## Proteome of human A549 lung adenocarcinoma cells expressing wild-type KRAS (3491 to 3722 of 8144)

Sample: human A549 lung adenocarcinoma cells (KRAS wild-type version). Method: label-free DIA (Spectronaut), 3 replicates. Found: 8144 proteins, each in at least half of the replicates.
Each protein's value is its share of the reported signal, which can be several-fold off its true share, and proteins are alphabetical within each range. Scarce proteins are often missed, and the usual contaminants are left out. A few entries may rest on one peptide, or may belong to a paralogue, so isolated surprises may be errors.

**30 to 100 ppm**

| symbol | name |
| --- | --- |
| ABCB8 | Mitochondrial potassium channel ATP-binding subunit |
| ALG11 | GDP-Man:Man(3)GlcNAc(2)-PP-Dol alpha-1,2-mannosyltransferase |
| ANO10 | Anoctamin-10 |
| AP1S1 | AP-1 complex subunit sigma-1A |
| ARFIP2 | Arfaptin-2 |
| ARHGEF2 | Rho guanine nucleotide exchange factor 2 |
| ASH2L | Set1/Ash2 histone methyltransferase complex subunit ASH2 |
| BICD2 | Protein bicaudal D homolog 2 |
| C1GALT1 | Glycoprotein-N-acetylgalactosamine 3-beta-galactosyltransferase 1 |
| CCDC43 | Coiled-coil domain-containing protein 43 |
| CCDC97 | Coiled-coil domain-containing protein 97 |
| CEP131 | Centrosomal protein of 131 kDa |
| CERS6 | Ceramide synthase 6 |
| CHKA | Choline kinase alpha |
| CRLF3 | Cytokine receptor-like factor 3 |
| DCTD | Deoxycytidylate deaminase |
| DDX28 | Probable ATP-dependent RNA helicase DDX28 |
| DFFA | DNA fragmentation factor subunit alpha |
| DNAJC1 | DnaJ homolog subfamily C member 1 |
| DPYSL5 | Dihydropyrimidinase-related protein 5 |
| EIPR1 | EARP and GARP complex-interacting protein 1 |
| ELP2 | Elongator complex protein 2 |
| ENPEP | Glutamyl aminopeptidase |
| ETNK1 | Ethanolamine kinase 1 |
| FBXO3 | F-box only protein 3 |
| GAN | Gigaxonin |
| GATB | Glutamyl-tRNA(Gln) amidotransferase subunit B, mitochondrial |
| GLYR1 | Cytokine-like nuclear factor N-PAC |
| HACL1 | 2-hydroxyacyl-CoA lyase 1 |
| HEATR5B | HEAT repeat-containing protein 5B |
| HOOK1 | Protein Hook homolog 1 |
| IMP4 | U3 small nucleolar ribonucleoprotein protein IMP4 |
| IMPDH1 | Inosine-5'-monophosphate dehydrogenase 1 |
| IPO8 | Importin-8 |
| IREB2 | Iron-responsive element-binding protein 2 |
| IRF2BP2 | Interferon regulatory factor 2-binding protein 2 |
| KDM2A | Lysine-specific demethylase 2A |
| KIN | DNA/RNA-binding protein KIN17 |
| LLGL2 | LLGL scribble cell polarity complex component 2 |
| LTV1 | Protein LTV1 homolog |
| MAGOH | Protein mago nashi homolog |
| MALT1 | Mucosa-associated lymphoid tissue lymphoma translocation protein 1 |
| MED4 | Mediator of RNA polymerase II transcription subunit 4 |
| MIA3 | Transport and Golgi organization protein 1 homolog |
| MOCS3 | Adenylyltransferase and sulfurtransferase MOCS3 |
| MRPL43 | Large ribosomal subunit protein mL43 |
| MTG1 | Mitochondrial ribosome-associated GTPase 1 |
| NACC1 | Nucleus accumbens-associated protein 1 |
| NDOR1 | NADPH-dependent diflavin oxidoreductase 1 |
| NUDCD2 | NudC domain-containing protein 2 |
| NUDT4 | Diphosphoinositol polyphosphate phosphohydrolase 2 |
| PANK4 | 4'-phosphopantetheine phosphatase |
| PARD6B | Partitioning defective 6 homolog beta |
| PDCD4 | Programmed cell death protein 4 |
| PIP4K2B | Phosphatidylinositol 5-phosphate 4-kinase type-2 beta |
| PIP4P1 | Type 1 phosphatidylinositol 4,5-bisphosphate 4-phosphatase |
| PNPLA2 | Patatin-like phospholipase domain-containing protein 2 |
| PNPO | Pyridoxine-5'-phosphate oxidase |
| PRR12 | Proline-rich protein 12 |
| PTPRA | Receptor-type tyrosine-protein phosphatase alpha |
| RABGGTB | Geranylgeranyl transferase type-2 subunit beta |
| RACGAP1 | Rac GTPase-activating protein 1 |
| ROCK1 | Rho-associated protein kinase 1 |
| SCPEP1 | Retinoid-inducible serine carboxypeptidase |
| SEC22A | Vesicle-trafficking protein SEC22a |
| SEC24D | Protein transport protein Sec24D |
| SELENOS | Selenoprotein S |
| SLC12A4 | Solute carrier family 12 member 4 |
| SLC44A1 | Choline transporter-like protein 1 |
| SMARCAD1 | SWI/SNF-related matrix-associated actin-dependent regulator of chromatin subfamily A containing DEAD/H box 1 |
| SMARCD1 | SWI/SNF-related matrix-associated actin-dependent regulator of chromatin subfamily D member 1 |
| SPATA5 |  |
| SPATS2 | Spermatogenesis-associated serine-rich protein 2 |
| STK3 | Serine/threonine-protein kinase 3 |
| STXBP4 | Syntaxin-binding protein 4 |
| TBCC | Tubulin-specific chaperone C |
| TDRKH | Tudor and KH domain-containing protein |
| TERF2IP | Telomeric repeat-binding factor 2-interacting protein 1 |
| TIMELESS | Protein timeless homolog |
| TMEM164 | Transmembrane protein 164 |
| TMEM230 | Transmembrane protein 230 |
| TMF1 | TATA element modulatory factor |
| TMUB1 | Transmembrane and ubiquitin-like domain-containing protein 1 |
| TRIM32 | E3 ubiquitin-protein ligase TRIM32 |
| TRUB1 | Pseudouridylate synthase TRUB1 |
| TTC38 | Tetratricopeptide repeat protein 38 |
| TUSC3 | Dolichyl-diphosphooligosaccharide--protein glycosyltransferase subunit TUSC3 |
| TXNDC12 | Thioredoxin domain-containing protein 12 |
| TXNDC9 | Thioredoxin domain-containing protein 9 |
| UBXN7 | UBX domain-containing protein 7 |
| URI1 | Unconventional prefoldin RPB5 interactor 1 |
| VN1R5 | Vomeronasal type-1 receptor 5 |
| VPS37A | Vacuolar protein sorting-associated protein 37A |
| VPS39 | Vam6/Vps39-like protein |
| VPS52 | Vacuolar protein sorting-associated protein 52 homolog |
| VRK1 | Serine/threonine-protein kinase VRK1 |
| WDR33 | pre-mRNA 3' end processing protein WDR33 |
| ZDHHC13 | Palmitoyltransferase ZDHHC13 |
| ZNF428 | Zinc finger protein 428 |

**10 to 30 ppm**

| gene | protein |
| --- | --- |
| ABI2 | Abl interactor 2 |
| AKAP10 | A-kinase anchor protein 10, mitochondrial |
| ARHGEF18 | Rho guanine nucleotide exchange factor 18 |
| ARID1B | AT-rich interactive domain-containing protein 1B |
| ASCC1 | Activating signal cointegrator 1 complex subunit 1 |
| ATG16L1 | Autophagy-related protein 16-1 |
| ATP2C1 | Calcium-transporting ATPase type 2C member 1 |
| BAIAP2 | BAR/IMD domain-containing adapter protein 2 |
| BCAS3 | BCAS3 microtubule associated cell migration factor |
| BIRC3 | Baculoviral IAP repeat-containing protein 3 |
| BNIP1 | Vesicle transport protein SEC20 |
| BRCC3 | Lys-63-specific deubiquitinase BRCC36 |
| C2CD5 | C2 domain-containing protein 5 |
| CAMK2G | Calcium/calmodulin-dependent protein kinase type II subunit gamma |
| CANT1 | Soluble calcium-activated nucleotidase 1 |
| CDC42EP4 | Cdc42 effector protein 4 |
| CDK6 | Cyclin-dependent kinase 6 |
| CDKN2AIPNL | CDKN2AIP N-terminal-like protein |
| CLDN1 | Claudin-1 |
| CNTN3 | Contactin-3 |
| COG8 | Conserved oligomeric Golgi complex subunit 8 |
| COMMD7 | COMM domain-containing protein 7 |
| CRYZL1 | Quinone oxidoreductase-like protein 1 |
| CTSA | Lysosomal protective protein |
| CTSC | Dipeptidyl peptidase 1 |
| DBR1 | Lariat debranching enzyme |
| DENND5A | DENN domain-containing protein 5A |
| DGUOK | Deoxyguanosine kinase, mitochondrial |
| DHRS11 | Dehydrogenase/reductase SDR family member 11 |
| DHRS3 | Short-chain dehydrogenase/reductase 3 |
| DHRS4 | Dehydrogenase/reductase SDR family member 4 |
| DLG1 | Disks large homolog 1 |
| EMC9 | ER membrane protein complex subunit 9 |
| ERCC2 | General transcription and DNA repair factor IIH helicase subunit XPD |
| EXOC6 | Exocyst complex component 6 |
| FAM98C | Protein FAM98C |
| FKBP11 | Peptidyl-prolyl cis-trans isomerase FKBP11 |
| FYCO1 | FYVE and coiled-coil domain-containing protein 1 |
| GDE1 | Glycerophosphodiester phosphodiesterase 1 |
| GEMIN2 | Gem-associated protein 2 |
| GGPS1 | Geranylgeranyl pyrophosphate synthase |
| GINS1 | DNA replication complex GINS protein PSF1 |
| GNA12 | Guanine nucleotide-binding protein subunit alpha-12 |
| GPR89A | Golgi pH regulator A |
| GTF2H1 | General transcription factor IIH subunit 1 |
| HFE | Hereditary hemochromatosis protein |
| HNF4A | Hepatocyte nuclear factor 4-alpha |
| IFT25 | Intraflagellar transport protein 25 homolog |
| KDM5C | Lysine-specific demethylase 5C |
| KIF23 | Kinesin-like protein KIF23 |
| KIF2C | Kinesin-like protein KIF2C |
| LACTB | Serine beta-lactamase-like protein LACTB, mitochondrial |
| LEMD2 | LEM domain-containing protein 2 |
| LGSN | Lengsin |
| LPCAT2 | Lysophosphatidylcholine acyltransferase 2 |
| LRRC1 | Leucine-rich repeat-containing protein 1 |
| LRRC57 | Leucine-rich repeat-containing protein 57 |
| LSM4 | U6 snRNA-associated Sm-like protein LSm4 |
| LSM6 | U6 snRNA-associated Sm-like protein LSm6 |
| MED12 | Mediator of RNA polymerase II transcription subunit 12 |
| MED15 | Mediator of RNA polymerase II transcription subunit 15 |
| METTL5 | rRNA N(6)-adenosine-methyltransferase METTL5 |
| MICALL1 | MICAL-like protein 1 |
| MINPP1 | Multiple inositol polyphosphate phosphatase 1 |
| MLKL | Mixed lineage kinase domain-like protein |
| MMAB | Corrinoid adenosyltransferase MMAB |
| MRPL50 | Large ribosomal subunit protein mL50 |
| MRPS31 | Small ribosomal subunit protein mS31 |
| MRPS6 | Small ribosomal subunit protein bS6m |
| MVB12A | Multivesicular body subunit 12A |
| MZT2B | Mitotic-spindle organizing protein 2B |
| NDRG1 | Protein NDRG1 |
| NDUFAB1 | Acyl carrier protein, mitochondrial |
| NFKB1 | Nuclear factor NF-kappa-B p105 subunit |
| NOL11 | Nucleolar protein 11 |
| NT5C3B | 7-methylguanosine phosphate-specific 5'-nucleotidase |
| NUDT2 | Bis(5'-nucleosyl)-tetraphosphatase [asymmetrical] |
| NUFIP2 | FMR1-interacting protein NUFIP2 |
| OCLN | Occludin |
| ORMDL2 | ORM1-like protein 2 |
| PARP14 | Protein mono-ADP-ribosyltransferase PARP14 |
| PDHX | Pyruvate dehydrogenase protein X component, mitochondrial |
| PIGO | GPI ethanolamine phosphate transferase 3, catalytic subunit |
| PLCD3 | 1-phosphatidylinositol 4,5-bisphosphate phosphodiesterase delta-3 |
| PLEKHG2 | Pleckstrin homology domain-containing family G member 2 |
| PLPP6 | Polyisoprenoid diphosphate/phosphate phosphohydrolase PLPP6 |
| PM20D2 | Xaa-Arg dipeptidase |
| POFUT2 | GDP-fucose protein O-fucosyltransferase 2 |
| POLR1B | DNA-directed RNA polymerase I subunit RPA2 |
| PRPF38B | Pre-mRNA-splicing factor 38B |
| PTK2B | Protein-tyrosine kinase 2-beta |
| PTPN9 | Tyrosine-protein phosphatase non-receptor type 9 |
| PUS7L | Pseudouridylate synthase PUS7L |
| RAB6D | Ras-related protein Rab-6D |
| RBM4 | RNA-binding protein 4 |
| REXO2 | Oligoribonuclease, mitochondrial |
| RNGTT | mRNA-capping enzyme |
| RPL22L1 | Ribosomal protein eL22-like |
| RPTOR | Regulatory-associated protein of mTOR |
| SCRN2 | Secernin-2 |
| SCRN3 | Secernin-3 |
| SGTB | Small glutamine-rich tetratricopeptide repeat-containing protein beta |
| SHCBP1 | SHC SH2 domain-binding protein 1 |
| SHOC2 | Leucine-rich repeat protein SHOC-2 |
| SMARCAL1 | SWI/SNF-related matrix-associated actin-dependent regulator of chromatin subfamily A-like protein 1 |
| SMYD3 | Histone-lysine N-methyltransferase SMYD3 |
| SNAPIN | SNARE-associated protein Snapin |
| SP100 | Nuclear autoantigen Sp-100 |
| SPRYD4 | SPRY domain-containing protein 4 |
| STARD9 | StAR-related lipid transfer protein 9 |
| SUFU | Suppressor of fused homolog |
| TAX1BP3 | Tax1-binding protein 3 |
| TEX10 | Testis-expressed protein 10 |
| TGFB1I1 | Transforming growth factor beta-1-induced transcript 1 protein |
| THOC1 | THO complex subunit 1 |
| THOC6 | THO complex subunit 6 |
| TIAL1 | Nucleolysin TIAR |
| TLCD4 | TLC domain-containing protein 4 |
| TMED8 | Protein TMED8 |
| TMEM177 | Transmembrane protein 177 |
| TMEM208 | Transmembrane protein 208 |
| TNPO2 | Transportin-2 |
| TOR3A | Torsin-3A |
| UBE2A | Ubiquitin-conjugating enzyme E2 A |
| UFSP2 | Ufm1-specific protease 2 |
| VCPIP1 | Deubiquitinating protein VCPIP1 |
| VIPAS39 | Spermatogenesis-defective protein 39 homolog |
| VIRMA | Protein virilizer homolog |
| WDR54 | WD repeat-containing protein 54 |
| ZC3H14 | Zinc finger CCCH domain-containing protein 14 |
| ZGPAT | Zinc finger CCCH-type with G patch domain-containing protein |
| ZMIZ1 | Zinc finger MIZ domain-containing protein 1 |
| ZNG1A | Zinc-regulated GTPase metalloprotein activator 1A |